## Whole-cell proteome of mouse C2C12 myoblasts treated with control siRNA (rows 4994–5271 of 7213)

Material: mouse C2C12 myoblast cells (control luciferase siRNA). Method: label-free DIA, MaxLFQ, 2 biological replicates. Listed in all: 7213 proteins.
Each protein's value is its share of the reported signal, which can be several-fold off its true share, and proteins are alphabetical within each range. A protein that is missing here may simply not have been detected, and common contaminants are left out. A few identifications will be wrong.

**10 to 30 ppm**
RIKEN cDNA 5031439G07 gene (5031439G07Rik)
Alpha- and gamma-adaptin-binding protein p34 (Aagab)
Protein AAR2 homolog (Aar2)
ATP-dependent translocase ABCB1 (Abcb1b)
Mitochondrial potassium channel ATP-binding subunit (Abcb8)
Double-stranded RNA-specific adenosine deaminase (Adar)
Double-stranded RNA-specific editase 1 (Adarb1)
ADP-ribosylhydrolase ARH3 (Adprs)
Putative adenosylhomocysteinase 3 (Ahcyl2)
LIM domain-containing protein ajuba (Ajuba)
Alpha-1,2-mannosyltransferase ALG9 (Alg9)
Serine/threonine-protein phosphatase 6 regulatory ankyrin repeat subunit B (Ankrd44)
Ankyrin repeat and SAM domain-containing protein 1A (Anks1a)
AP-4 complex subunit mu-1 (Ap4m1)
Amyloid beta precursor protein binding family B member 2 (Apbb2)
Arfaptin-2 (Arfip2)
Rho GTPase-activating protein 21 (Arhgap21)
Rho GTPase-activating protein 23 (Arhgap23)
AT-rich interactive domain-containing protein 2 (Arid2)
E3 ubiquitin-protein ligase ARIH2 (Arih2)
ADP-ribosylation factor-like protein 15 (Arl15)
Actin-related protein 2/3 complex subunit 1A (Arpc1a)
Neutral ceramidase (Asah2)
Ankyrin repeat and SOCS box protein 3 (Asb3)
Histone chaperone ASF1A (Asf1a)
Plasma membrane calcium-transporting ATPase 2 (Atp2b2)
Calcium-transporting ATPase type 2C member 1 (Atp2c1)
ATP synthase mitochondrial F1 complex assembly factor 2 (Atpaf2)
ATP synthase subunit C lysine N-methyltransferase (Atpsckmt)
Ataxin-1-like (Atxn1l)
Axin-1 (Axin1)
Beta-1,4-glucuronyltransferase 1 (B4gat1)
D-beta-hydroxybutyrate dehydrogenase, mitochondrial (Bdh1)
BET1 homolog (Bet1)
Bridging integrator 3 (Bin3)
Bromodomain-containing protein 8 (Brd8)
Glycoprotein-N-acetylgalactosamine 3-beta-galactosyltransferase 1 (C1galt1)
Caspase activity and apoptosis inhibitor 1 (Caap1)
Cell adhesion molecule 4 (Cadm4)
Calcium-binding and coiled-coil domain-containing protein 1 (Calcoco1)
Caspase-12 (Casp12)
Caspase-2 (Casp2)
Caveolae-associated protein 3 (Cavin3)
E3 SUMO-protein ligase CBX4 (Cbx4)
Chromobox protein homolog 8 (Cbx8)
Coiled-coil domain-containing protein 90B, mitochondrial (Ccdc90b)
Cerebral cavernous malformations protein 2 homolog (Ccm2)
G2/mitotic-specific cyclin-B1 (Ccnb1)
Cyclin-H (Ccnh)
Cadherin-15 (Cdh15)
Mitochondrial tRNA methylthiotransferase CDK5RAP1 (Cdk5rap1)
CCAAT/enhancer-binding protein beta (Cebpb)
MICOS complex subunit Mic25 (Chchd6)
Serine/threonine-protein kinase Chk1 (Chek1)
Protein capicua homolog (Cic)
Cytoskeleton-associated protein 2 (Ckap2)
Metal transporter CNNM4 (Cnnm4)
CCR4-NOT transcription complex subunit 2 (Cnot2)
CCR4-NOT transcription complex subunit 6-like (Cnot6l)
Conserved oligomeric Golgi complex subunit 6 (Cog6)
Ubiquinone biosynthesis O-methyltransferase, mitochondrial (Coq3)
Ubiquinone biosynthesis protein COQ4 homolog, mitochondrial (Coq4)
Cytochrome c oxidase assembly protein COX18, mitochondrial (Cox18)
Cysteine sulfinic acid decarboxylase (Csad)
Carboxy-terminal domain RNA polymerase II polypeptide A small phosphatase 2 (Ctdsp2)
Disabled homolog 2-interacting protein (Dab2ip)
Death domain-associated protein 6 (Daxx)
Dynactin subunit 3 (Dctn3)
Probable ATP-dependent RNA helicase DDX59 (Ddx59)
Deubiquitinase DESI2 (Desi2)
Putative pre-mRNA-splicing factor ATP-dependent RNA helicase DHX32 (Dhx32)
DnaJ homolog subfamily B member 2 (Dnajb2)
2-(3-amino-3-carboxypropyl)histidine synthase subunit 2 (Dph2)
D-aminoacyl-tRNA deacylase 2 (Dtd2)
Cytoplasmic dynein 1 intermediate chain 1 (Dync1i1)
Cytoplasmic dynein 2 intermediate chain 2 (Dync2i2)
Transcription factor E2F4 (E2f4)
Transcription factor COE1 (Ebf1)
Histone-lysine N-methyltransferase EHMT1 (Ehmt1)
Echinoderm microtubule-associated protein-like 4 (Eml4)
E1A-binding protein p400 (Ep400)
Protein phosphatase EYA3 (Eya3)
40-kDa huntingtin-associated protein (F8a1)
Protein FAM162A (Fam162a)
FAST kinase domain-containing protein 5, mitochondrial (Fastkd5)
F-box only protein 3 (Fbxo3)
F-box only protein 38 (Fbxo38)
FK506-binding protein-like (Fkbpl)
Forkhead box protein C2 (Foxc2)
Frizzled-7 (Fzd7)
Neutral alpha-glucosidase C (Ganc)
Growth arrest-specific protein 2 (Gas2)
Intron Large complex component GCFC2 (Gcfc2)
Gap junction alpha-1 protein (Gja1)
Glucocorticoid-induced transcript 1 protein (Glcci1)
GPALPP motifs-containing protein 1 (Gpalpp1)
G patch domain-containing protein 11 (Gpatch11)
Vasculin (Gpbp1)
G-protein coupled receptor 39 (Gpr39)
Genetic suppressor element 1 (Gse1)
General transcription factor II-I repeat domain-containing protein 1 (Gtf2ird1)
Glucoside xylosyltransferase 2 (Gxylt2)
Polyamine deacetylase HDAC10 (Hdac10)
Probable helicase with zinc finger domain (Helz)
3'-5' exoribonuclease HELZ2 (Helz2)
HECT and RLD domain-containing E3 ubiquitin protein ligase family member 1 (Herc1)
Protein HIRA (Hira)
Protein Hook homolog 2 (Hook2)
Homeobox protein Hox-C10 (Hoxc10)
BLOC-2 complex member HPS6 (Hps6)
Huntingtin (Htt)
IgE-binding protein (Iap)
GTP-binding protein (Ifi47)
Interferon-related developmental regulator 2 (Ifrd2)
Intraflagellar transport protein 81 homolog (Ift81)
Inner centromere protein (Incenp)
Importin-13 (Ipo13)
IQ calmodulin-binding motif-containing protein 1 (Iqcb1)
Interleukin-1 receptor-associated kinase 4 (Irak4)
Integral membrane protein 2C (Itm2c)
Junction-mediating and -regulatory protein (Jmy)
Transcription factor JunB (Junb)
Kelch repeat and BTB domain-containing protein 2 (Kbtbd2)
Krueppel-like factor 3 (Klf3)
Kelch domain-containing protein 2 (Klhdc2)
Galectin-3-binding protein (Lgals3bp)
Lysophosphatidic acid receptor 1 (Lpar1)
Phosphatidate phosphatase LPIN3 (Lpin3)
Volume-regulated anion channel subunit LRRC8D (Lrrc8d)
Dual specificity mitogen-activated protein kinase kinase 7 (Map2k7)
MAU2 chromatid cohesion factor homolog (Mau2)
Mutated in colorectal cancers (Mcc)
Induced myeloid leukemia cell differentiation protein Mcl-1 homolog (Mcl1)
Mediator of RNA polymerase II transcription subunit 18 (Med18)
Mediator of RNA polymerase II transcription subunit 20 (Med20)
Menin (Men1)
Mitoguardin 2 (Miga2)
Muskelin (Mkln1)
DNA mismatch repair protein Mlh1 (Mlh1)
MORC family CW-type zinc finger protein 3 (Morc3)
Large ribosomal subunit protein bL33m (Mrpl33)
Large ribosomal subunit protein mL43 (Mrpl43)
Large ribosomal subunit protein mL49 (Mrpl49)
NADH-ubiquinone oxidoreductase chain 2 (mt-Nd2)
Transcription termination factor 2, mitochondrial (Mterf2)
Myotubularin (Mtm1)
Methionine synthase (Mtr)
Microsomal triglyceride transfer protein large subunit (Mttp)
Myoblast determination protein 1 (Myod1)
Nuclear receptor coactivator 3 (Ncoa3)
Nuclear receptor corepressor 1 (Ncor1)
Serine/threonine-protein kinase Nek1 (Nek1)
Neudesin (Nenf)
Nucleolus and neural progenitor protein (Nepro)
Transcriptional repressor NF-X1 (Nfx1)
Nuclear transcription factor Y subunit beta (Nfyb)
NF-kappa-B-repressing factor (Nkrf)
Nucleolar protein 8 (Nol8)
Nuclear receptor 2C2-associated protein (Nr2c2ap)
Histone-lysine N-methyltransferase NSD2 (Nsd2)
Neuronal vesicle trafficking-associated protein 1 (Nsg1)
28S rRNA (cytosine-C(5))-methyltransferase (Nsun5)
tRNA (cytosine(72)-C(5))-methyltransferase NSUN6 (Nsun6)
Uridine diphosphate glucose pyrophosphatase NUDT14 (Nudt14)
Nucleolar and spindle-associated protein 1 (Nusap1)
Oxysterol-binding protein-related protein 5 (Osbpl5)
Protein OSCP1 (Oscp1)
Prolyl 4-hydroxylase subunit alpha-3 (P4ha3)
Protein mono-ADP-ribosyltransferase PARP9 (Parp9)
Probable proline--tRNA ligase, mitochondrial (Pars2)
mRNA (2'-O-methyladenosine-N(6)-)-methyltransferase (Pcif1)
Peroxisome assembly protein 12 (Pex12)
6-phosphofructo-2-kinase/fructose-2,6-bisphosphatase 2 (Pfkfb2)
PH-interacting protein (Phip)
GPI alpha-1,2-mannosyltransferase 3 (Pigb)
GPI ethanolamine phosphate transferase 1 (Pign)
Phosphatidylinositol 5-phosphate 4-kinase type-2 beta (Pip4k2b)
Tissue-type plasminogen activator (Plat)
1-phosphatidylinositol 4,5-bisphosphate phosphodiesterase (Plcb4)
Phospholipase D1 (Pld1)
Pleckstrin homology domain-containing family M member 1 (Plekhm1)
Arginine/serine-rich protein PNISR (Pnisr)
DNA-directed RNA polymerase subunit (Polr3a)
Nuclear envelope pore membrane protein POM 121 (Pom121)
Periostin (Postn)
Peptidyl-prolyl cis-trans isomerase F, mitochondrial (Ppif)
Serine/threonine-protein phosphatase 6 regulatory subunit 2 (Ppp6r2)
PSME3-interacting protein (Psme3ip1)
Phosphatidylserine synthase 2 (Ptdss2)
2-phosphoxylose phosphatase 1 (Pxylp1)
R3H domain-containing 1 (R3hdm1)
R3H domain-containing protein 2 (R3hdm2)
Ras-related protein Rab-3A (Rab3a)
Rab-3A-interacting protein (Rab3ip)
Ras-related protein Rab-4A (Rab4a)
Rab-like protein 2A (Rabl2)
RAF proto-oncogene serine/threonine-protein kinase (Raf1)
Rap guanine nucleotide exchange factor (GEF) 6 (Rapgef6)
RNA-binding protein 45 (Rbm45)
Retinol dehydrogenase 13 (Rdh13)
Arginine-glutamic acid dipeptide repeats protein (Rere)
Ral guanine nucleotide dissociation stimulator-like 2 (Rgl2)
RILP-like protein 1 (Rilpl1)
E3 ubiquitin-protein ligase RING1 (Ring1)
Ribosomal oxygenase 1 (Riox1)
E3 ubiquitin-protein ligase RNF128 (Rnf128)
RNA-binding region-containing protein 3 (Rnpc3)
Protein XRP2 (Rp2)
CAAX box 1 homolog A (Human) (Rtl8b)
Reticulon-2 (Rtn2)
S phase cyclin A-associated protein in the ER (Scaper)
Protein-associating with the carboxyl-terminal domain of ezrin (Scyl3)
Protein SDA1 homolog (Sdad1)
SEC14-like protein 1 (Sec14l1)
Sestrin-1 (Sesn1)
N-lysine methyltransferase SETD6 (Setd6)
SAGA-associated factor 29 (Sgf29)
Sharpin (Sharpin)
NAD-dependent protein deacetylase sirtuin-1 (Sirt1)
Sialin (Slc17a5)
Sodium-dependent phosphate transporter 2 (Slc20a2)
Kidney mitochondrial carrier protein 1 (Slc25a30)
Zinc transporter 7 (Slc30a7)
Proton-coupled zinc antiporter SLC30A9, mitochondrial (Slc30a9)
Zinc transporter ZIP10 (Slc39a10)
Telomerase-binding protein EST1A (Smg6)
Histone-lysine N-methyltransferase SMYD3 (Smyd3)
Spindle and centriole-associated protein 1 (Spice1)
Snf2-related CREBBP activator protein (Srcap)
Serum response factor-binding protein 1 (Srfbp1)
CMP-N-acetylneuraminate-beta-galactosamide-alpha-2,3-sialyltransferase 1 (St3gal1)
Syntaxin-16 (Stx16)
Syntaxin-binding protein 5 (Stxbp5)
Suppressor of fused homolog (Sufu)
Transcription elongation factor SPT4-A (Supt4h1a/Supt4h1b)
Synaptotagmin-like protein 5 (Sytl5)
Transcriptional adapter (Tada2b)
Transcriptional adapter 3 (Tada3)
TATA-box-binding protein-associated factor 4 (Taf4)
TAF6-like RNA polymerase II p300/CBP-associated factor-associated factor 65 kDa subunit 6L (Taf6l)
Serine/threonine-protein kinase TAO2 (Taok2)
TRPM8 channel-associated factor 1 (Tcaf1)
Transducin-like enhancer protein 1 (Tle1)
Transmembrane 7 superfamily member 3 (Tm7sf3)
Transmembrane protein 168 (Tmem168)
Tumor necrosis factor receptor superfamily member 10B (Tnfrsf10b)
Two pore calcium channel protein 1 (Tpcn1)
Tripartite motif-containing protein 2 (Trim2)
Tetraspanin-14 (Tspan14)
Pre-rRNA-processing protein TSR2 homolog (Tsr2)
Tetratricopeptide repeat protein 17 (Ttc17)
Transcription termination factor 2 (Ttf2)
Dual specificity protein kinase TTK (Ttk)
Alpha-tocopherol transfer protein-like (Ttpal)
Terminal uridylyltransferase 4 (Tut4)
Thioredoxin domain-containing protein 15 (Txndc15)
S-adenosyl-L-methionine-dependent tRNA 4-demethylwyosine synthase TYW1 (Tyw1)
UPF3 regulator of nonsense transcripts homolog B (yeast) (Upf3b)
Up-regulator of cell proliferation (Urgcp)
Upstream stimulatory factor 1 (Usf1)
Upstream stimulatory factor 2 (Usf2)
rRNA-processing protein UTP23 homolog (Utp23)
U3 small nucleolar RNA-associated protein 4 homolog (Utp4)
Vesicle-associated membrane protein 4 (Vamp4)
Guanine nucleotide exchange factor VAV3 (Vav3)
Vacuolar ATPase assembly protein VMA12 (Vma12)
Intermembrane lipid transfer protein VPS13A (Vps13a)
WD repeat and FYVE domain-containing protein 1 (Wdfy1)
WD repeat-containing protein 48 (Wdr48)
WD repeat-containing protein 54 (Wdr54)
WD repeat-containing protein 62 (Wdr62)
Splicing factor YJU2 (Yju2)
Zinc finger and BTB domain-containing protein 20 (Zbtb20)
Zinc finger, C3H1-type-containing (Zfc3h1)
Zinc finger protein 266 (Zfp266)
Zinc finger protein 644 (Zfp644)
Zinc finger protein 933 (Zfp933)
Zinc finger, MYND-type-containing 8 (Zmynd8)